Title: CADM3 Cell adhesion molecule 3, Macaca mulatta

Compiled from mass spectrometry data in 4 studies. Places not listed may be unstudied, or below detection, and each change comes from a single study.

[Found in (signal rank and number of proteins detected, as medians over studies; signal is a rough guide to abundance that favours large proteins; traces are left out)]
entorhinal cortex: rank 140 of 1300 (1 study)
cerebrospinal fluid: rank 110 of 750 (1 study)
primary visual cortex: rank 170 of 1200 (1 study)
hypothalamus: rank 390 of 6100 (1 study)
frontal pole: rank 400 of 6000 (1 study)
supramarginal gyrus: rank 440 of 6200 (1 study)
superior temporal gyrus: rank 440 of 6000 (1 study)
dorsolateral prefrontal cortex: rank 200 of 1100 (1 study)
hippocampus: rank 520 of 5800 (1 study)
carotid artery: rank 1800 of 4500 (1 study)
cecum: rank 3500 of 6500 (1 study)

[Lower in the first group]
gestation day 110 vs day 85 [albumin-depleted amniotic fluid from pregnant rhesus macaques]: 1.9× (n=7)